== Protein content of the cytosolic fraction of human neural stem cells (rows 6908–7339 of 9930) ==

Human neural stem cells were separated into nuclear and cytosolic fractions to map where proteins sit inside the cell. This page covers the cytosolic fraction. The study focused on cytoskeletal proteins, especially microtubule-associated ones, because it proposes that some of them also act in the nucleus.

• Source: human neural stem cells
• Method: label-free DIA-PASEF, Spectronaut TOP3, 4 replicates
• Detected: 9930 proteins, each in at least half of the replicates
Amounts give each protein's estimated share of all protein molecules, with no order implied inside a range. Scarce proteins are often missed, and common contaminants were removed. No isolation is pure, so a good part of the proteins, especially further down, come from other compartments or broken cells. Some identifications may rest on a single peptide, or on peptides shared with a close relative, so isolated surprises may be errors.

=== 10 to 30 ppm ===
• AADAT
• ABHD4
• ACOT1
• ACTL6B
• ADARB1
• ADCY2
• ADCY3
• ADCY6
• ADGRG1
• ADGRV1
• AFAP1L2
• AFF4
• AIG1
• AKIRIN1
• AKIRIN2
• AMMECR1L
• ANAPC15
• ANKRD27
• ANKRD45
• ANKRD54
• ANXA4
• AP1G2
• AP4E1
• AP5B1
• APLF
• ARAP3
• ARHGAP27
• ARHGEF9
• ARLN
• ARV1
• ASDURF
• ASH1L
• ASIC1
• ASXL1
• ATF1
• B3GNT2
• B4GALT5
• BBS5
• BCL2L11
• BIRC5
• BLTP3B
• BMPR1A
• BOC
• BTBD10
• BTBD7
• BTG1
• C19orf12
• C19orf25
• C7orf25
• C9orf40
• CA3
• CA8
• CACNA2D1
• CACNB3
• CADM2
• CCDC28A
• CCM2
• CD55
• CDC42SE2
• CDCA3
• CDH4
• CDIN1
• CDIP1
• CDK14
• CENPN
• CEP170B
• CHDH
• CHML
• CHST6
• CHSY1
• CINP
• CLCN2
• CLCN5
• CLN8
• CLTCL1
• CMTM4
• CNKSR2
• CNOT6L
• COL4A5
• COX16
• CRISPLD1
• CRYM
• CST3
• CTDNEP1
• CYB561D2
• CYTH2
• DAB2
• DCUN1D3
• DENND11
• DIAPH3
• DMRTA2
• DNAJC30
• DNTTIP1
• DNTTIP2
• DOK1
• DOT1L
• DPPA4
• DSE
• DTWD2
• DUSP11
• DUSP22
• EHBP1L1
• EHHADH
• ELOF1
• EML2
• EPHB3
• ERCC8
• ERGIC2
• ETFDH
• EVI5L
• EXT1
• FAM118A
• FAM161A
• FAM168A
• FAM171A1
• FAM210A
• FAM98C
• FANCC
• FANCG
• FARP2
• FARS2
• FBRS
• FBXO45
• FBXO5
• FEM1B
• FOXP4
• FZD1
• GAREM2
• GATAD1
• GATC
• GEMIN7
• GK
• GLRX
• GNG8
• GOLGA1
• GPAM
• GPATCH11
• GRIP1
• GZF1
• HACD1
• HACE1
• HASPIN
• HDAC4
• HDAC9
• HDGFL3
• HEMK2
• HERC1
• HMBOX1
• HMG20A
• HMGA2
• HMGN3
• HPDL
• IFT52
• IFT70A
• IFT70B
• IL17RD
• IMMP1L
• IMMP2L
• INSR
• IQCD
• IRAK4
• ISCU
• ITFG2
• JUND
• KANSL1
• KATNAL1
• KBTBD4
• KCNJ13
• KCTD17
• KDM2A
• KDM8
• KHNYN
• KIAA1191
• KIF5A
• KLHDC3
• KLHL12
• KLHL5
• KLHL8
• KMT2D
• LAMTOR5
• LARP6
• LHX6
• LMO3
• LMOD1
• LPCAT2
• LPGAT1
• LRP4
• LRRC4
• LYSMD1
• MAF1
• MANBAL
• MAOA
• MAP2K5
• MAP3K1
• MB21D2
• MBD1
• MCM8
• MED26
• MED9
• MFAP2
• MIEF2
• MMAA
• MMRN1
• MN1
• MON1B
• MRNIP
• MROH1
• MSRB2
• NAA80
• NAB1
• NCOA6
• NDOR1
• NDRG1
• NDUFAF6
• NEK2
• NET1
• NFATC1
• NFYA
• NKTR
• NMRAL1
• NOS1AP
• NPEPL1
• NPHP1
• NR2C1
• NR2C2
• NSMAF
• NUAK2
• NUP42
• ODF2
• OLFM2
• ORAI2
• OSBPL10
• OSTN
• PABIR2
• PALM3
• PAPSS2
• PAQR3
• PARP16
• PBLD
• PCDHB5
• PCDHGB6
• PCGF6
• PCSK5
• PCSK9
• PCTP
• PDCD7
• PDE1B
• PELI2
• PGBD1
• PGK2
• PHAF1
• PHTF1
• PI4K2B
• PIAS3
• PICK1
• PIGB
• PIGH
• PIP5K1C
• PLEKHD1
• PLTP
• PLXNA3
• PNMA2
• POGZ
• POM121
• POM121C
• PPL
• PPM1D
• PPP4R4
• PRDM15
• PREX1
• PTER
• PTPN21
• PUS7L
• R3HDM1
• RAB29
• RAB30
• RAB43
• RAD51AP1
• RAD9A
• RADX
• RAPGEF6
• RBCK1
• RBL1
• RBMS1
• RBMXL1
• RBPMS2
• RC3H1
• RCBTB1
• RECQL4
• REV3L
• RHOC
• RIOX2
• RLIG1
• RMND5A
• RNF130
• RNF14
• RNF146
• RNF34
• RPS19BP1
• RPS6KB2
• RRN3P2
• RTEL1
• RTL8A
• S1PR2
• SBNO2
• SCAMP5
• SCLT1
• SCML2
• SDF2
• SDK1
• SEMA6B
• SEMA7A
• SEPTIN12
• SERF1A
• SETD7
• SH2B1
• SH3BP1
• SIRPA
• SLC20A1
• SLC20A2
• SLC25A14
• SLC25A40
• SLC25A51
• SLC35A1
• SLC4A8
• SLC5A3
• SLC67A1
• SLIT1
• SMARCD2
• SMG5
• SMIM26
• SNAP47
• SNX24
• SPHK1
• SSX2IP
• ST13
• STK11IP
• STX2
• SUPT20H
• SYF2
• SYP
• SYVN1
• TADA2B
• TASP1
• TATDN3
• TBC1D16
• TCEAL1
• TCN2
• TEAD1
• TEAD2
• TEDC2
• TFDP1
• TMCC1
• TMEM120A
• TMEM135
• TMEM147
• TMEM168
• TMEM223
• TMEM248
• TMEM63B
• TMEM87B
• TMUB2
• TNC
• TNIK
• TNRC6C
• TOMM40L
• TOX3
• TPRG1L
• TPRKB
• TPRN
• TPST1
• TRAF3
• TRIM21
• TRIM46
• TSPAN9
• TSPYL1
• TTC3
• TTPAL
• TUFT1
• TXNL4B
• TYSND1
• UBE2J2
• UBE3D
• UBIAD1
• UBXN2B
• UPP1
• UQCC5
• USP33
• USP42
• UTP11
• UTP15
• UTP23
• VAMP4
• VASN
• VGLL4
• WDFY2
• WDFY3
• WDR17
• WDR25
• WDR46
• WDR62
• WDR83
• WWC2
• YAE1
• YIPF2
• ZBTB11
• ZBTB12
• ZBTB2
• ZBTB5
• ZCCHC10
• ZDHHC15
• ZDHHC20
• ZFP36L2
• ZFP82
• ZNF131
• ZNF146
• ZNF254
• ZNF292
• ZNF419
• ZNF420
• ZNF445
• ZNF507
• ZNF532
• ZNF562
• ZNF627
• ZNF639
• ZNF644
• ZNF660
• ZNF667
• ZNF689
• ZNF771
• ZNHIT6